# Homo sapiens SELL L-selectin

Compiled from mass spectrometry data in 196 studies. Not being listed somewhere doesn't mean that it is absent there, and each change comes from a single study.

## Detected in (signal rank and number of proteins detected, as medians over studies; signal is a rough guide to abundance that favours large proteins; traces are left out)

* IVF culture medium; no. 54 of 88 (1 study)
* follicular fluid; no. 250 of 980 (1 study)
* drain fluid; no. 350 of 1500 (1 study)
* blood serum; no. 210 of 400 (18 studies, middle half 190 to 250)
* blood plasma; no. 210 of 390 (38 studies, middle half 190 to 230)
* surgical drain fluid; no. 460 of 1700 (1 study)
* synovial fluid; no. 260 of 490 (1 study)
* lymph node perfusate; no. 460 of 1500 (1 study)
* dermal interstitial fluid; no. 290 of 480 (1 study)
* aqueous humor; no. 380 of 780 (5 studies, 240 to 530)
* cerebrospinal fluid; no. 430 of 900 (19 studies, middle half 320 to 490)
* amniotic fluid; no. 620 of 1700 (2 studies, 590 to 650)
* gingival crevicular fluid; no. 510 of 880 (1 study)
* wound fluid; no. 490 of 750 (1 study)
* saliva; no. 500 of 770 (1 study)
* naive T cells; no. 1400 of 5400 (1 study)
* urine; no. 770 of 1500 (7 studies, 340 to 1400)
* cardiac microtissues; no. 1100 of 2800 (1 study)
* CD4+ T cells; no. 2000 of 7700 (2 studies, 1900 to 2100)
* blood neutrophils; no. 1400 of 3500 (10 studies, middle half 910 to 1600)
* CD4+ CAR-T cells; no. 1700 of 5100 (1 study)
* uterine fluid; no. 1200 of 2400 (1 study)
* memory T cells; no. 1800 of 5500 (1 study)
* peripheral blood mononuclear cells; no. 2000 of 6300 (3 studies, 1800 to 3400)
* neutrophils; no. 1500 of 3100 (4 studies, 1100 to 2000)
* T cells; no. 1900 of 4400 (3 studies, 1800 to 1900)
* gingival crevicular fluid (Homo sapiens with microbial community); no. 1500 of 2500 (1 study)
* CD8+ CAR-T cells; no. 2400 of 6400 (1 study)
* ovary; no. 1500 of 2300 (1 study)
* regulatory T cells; no. 1800 of 3100 (1 study)
* Jurkat cells; no. 2800 of 6700 (10 studies, middle half 1500 to 4100)
* LOUCY cells; no. 2100 of 3600 (1 study)
* carotid atherosclerotic plaque; no. 2400 of 4400 (1 study)
* breast; no. 3200 of 7300 (1 study)
* conventional CD4+ T cells; no. 2100 of 3000 (1 study)
* CD4+CCR6+ T cells; no. 2700 of 5000 (1 study)
* MV4-11 cells; no. 3300 of 7400 (1 study)
* T-ALL cells; no. 3300 of 7500 (1 study)
* synovial membrane; no. 3300 of 7000 (1 study)
* aortic valve; no. 2600 of 3800 (1 study)
* CD34+ bone marrow cells; no. 2800 of 4100 (1 study)
* skin; no. 3200 of 4800 (1 study)
* vertebra; no. 3700 of 5700 (1 study)
* SD-1 cells; no. 3700 of 5700 (1 study)
* mesenchymal stem cells; no. 4400 of 7500 (1 study)
* peripheral blood leukemia cells; no. 3900 of 5800 (1 study)
* pancreatic tumor; no. 5200 of 8200 (2 studies)
* mobilized peripheral blood CD34+ cells; no. 5700 of 8300 (1 study)
* head and neck squamous cell carcinoma tumor; no. 6200 of 9200 (1 study)

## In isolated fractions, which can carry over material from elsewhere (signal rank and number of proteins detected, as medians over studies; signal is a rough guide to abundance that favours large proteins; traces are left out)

* blood plasma, perchloric acid-soluble fraction; no. 25 of 660 (1 study)
* B cells, cell surface (Homo sapiens with Human gammaherpesvirus 4); no. 45 of 410 (1 study)
* CD4+ T cells, cell surface; no. 49 of 420 (1 study)
* B cells, cell surface; no. 47 of 380 (1 study)
* neutrophils, neutrophil extracellular traps; no. 110 of 640 (1 study)
* blood serum, depleted of abundant proteins; no. 140 of 870 (7 studies, 28 to 210)
* blood plasma, depleted of abundant proteins; no. 150 of 760 (21 studies, middle half 120 to 190)
* urine, extracellular vesicles; no. 290 of 2800 (2 studies, 170 to 410)
* A3.01 cells, extracellular vesicles; no. 160 of 770 (1 study)
* blood plasma, extracellular vesicles; no. 300 of 1800 (3 studies, 140 to 700)
* amniotic fluid, depleted of abundant proteins (Homo sapiens with Human cytomegalovirus); no. 270 of 960 (1 study)
* REH cells, cell surface; no. 430 of 2300 (1 study)
* cerebrospinal fluid, bead-enriched fraction; no. 410 of 1500 (1 study)
* plasma cells, cell surface; no. 880 of 3500 (1 study)
* Jurkat cells, extracellular vesicles; no. 930 of 3600 (1 study)

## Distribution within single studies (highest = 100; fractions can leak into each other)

* REH cells cell surface 100, BEL-1 cells cell surface 28, SEM cells cell surface 17, SUP-B15 cells cell surface 14, down to KOPN-8 cells cell surface 6
* DND-41 cells 100, COG-LL-356h cells 55, MOLT-17 cells 53, Kasumi-10 cells 53, down to HPB-ALL cells 2
* Jurkat cells 100
* fractions of blood plasma: depleted of abundant proteins 100, extracellular vesicles 42, whole 36

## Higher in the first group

* EBV infection (4 days) vs uninfected — primary B cells isolated from human peripheral blood and cultured — 2.2x (n=3)
* 3 months postpartum vs third trimester of pregnancy — serum from mothers in a mother-infant cohort — 1.7x (n=22)
* subarachnoid hemorrhage vs control — cerebrospinal fluid from human patients — 1.6x (n=4)
* day 7 of neuronal differentiation vs undifferentiated iPSCs — human KOLF2.1J iPSCs differentiated into neurons in culture — 1.6x (n=5)
* day 10 of neuronal differentiation vs undifferentiated iPSCs — human KOLF2.1J iPSCs differentiated into neurons in culture — 1.9x (n=5)
* day 14 of neuronal differentiation vs undifferentiated iPSCs — human KOLF2.1J iPSCs differentiated into neurons in culture — 2.1x (n=5)
* day 21 of neuronal differentiation vs undifferentiated iPSCs — human KOLF2.1J iPSCs differentiated into neurons in culture — 2.1x (n=5)
* day 28 of neuronal differentiation vs undifferentiated iPSCs — human KOLF2.1J iPSCs differentiated into neurons in culture — 2.3x (n=5)
* type B3 thymoma vs type A thymoma — human thymus tissue — 8.8x (n=5)
* reconditioning with whole blood vs decellularized — tissue-engineered human veins — 5.1x (n=15)

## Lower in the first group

* triciribine (6 h) vs DMSO (6 h) — human ALL-SIL T-cell acute lymphoblastic leukemia cells — 1.4x (n=4)
* MIS-C fully recovered vs MIS-C acute stage — blood plasma of children — 1.5x (n=8)
* 7 days storage vs immediate processing, citrate tube — large extracellular vesicles isolated from blood plasma of healthy adults — 23x (n=3)
* triple-negative breast tumor vs matched adjacent non-tumor tissue — surgically resected breast tissue from patients with triple-negative breast cancer — 4.2x (n=9)
* 14 days on 2D polystyrene vs day 0 — CD34-positive hematopoietic stem cells from mobilized peripheral blood of healthy donors, expanded in vitro — 1.8x (n=4)
* 14 days on 3D PDMS scaffolds vs day 0 — CD34-positive hematopoietic stem cells from mobilized peripheral blood of healthy donors, expanded in vitro — 2.4x (n=4)
* large cell neuroendocrine carcinoma vs adenocarcinoma — early-stage non-small cell lung cancer tumours — 1.4x (n=10)
* PS-341 (bortezomib, 24 h) vs untreated — naive T cells from human blood, rested in culture for 24 h — 6.6x (n=3)
* PAR2 agonist AC 264613 (100 µM, 3 h) vs untreated — neutrophil extracellular traps released by human blood neutrophils — 3.4x (n=3)
* chronic vs acute stimulation at day 6 — in vitro stimulated primary human T cells — 34x (n=3)
* chronic vs acute stimulation at day 8 — in vitro stimulated primary human T cells — 17x (n=3)

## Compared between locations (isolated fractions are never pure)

* MAIT cells vs non-MAIT CD8+ T cells — FACS-sorted T cell populations from peripheral blood of healthy adult volunteers — quantified only in CD8 T cells (n=3)
* membrane/organelle fraction vs cytosol, resting cells — Homo sapiens CD4+ T cells — 2.4x higher (n=3)
* extracellular vesicles vs input CSF — Homo sapiens cerebrospinal fluid — 7.8x lower (n=2, technical repeats)
* 100,000 g pellet vs 10,000 g pellet — extracellular vesicles from conditioned medium of human Jurkat cells — 2.6x higher (n=3)
* low-density vs normal-density neutrophils, both after surgery — Homo sapiens — 4.8x lower (n=4)
* skull vs pelvis — Homo sapiens — 1.5x lower (n=15)